== ACKR4 Atypical chemokine receptor 4, Homo sapiens [Q9NPB9] ==

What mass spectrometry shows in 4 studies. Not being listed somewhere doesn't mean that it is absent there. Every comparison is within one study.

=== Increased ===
osteogenic induction for 14 days vs growth medium (day 0), mock control cells, in human ASC/TERT1 adipose-derived mesenchymal stem cells carrying an empty vector: quantified only in mock day 14 (n=3)
conversion into adipocyte-like cells vs non-converted fibroblasts, in normal human dermal fibroblasts cultured in vitro: quantified only in Adipocyte-like (n=6)

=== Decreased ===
vaccinia virus infection (18 h) vs mock, in human HFFF-TERT fibroblasts, cell-surface glycoprotein enrichment: 1.7x (n=2)
iPSC 201B7 vs parental dermal fibroblasts, in human induced pluripotent stem cells 201B7 vs human dermal fibroblasts HDF1388 in culture: quantified only in Fibroblasts (n=3)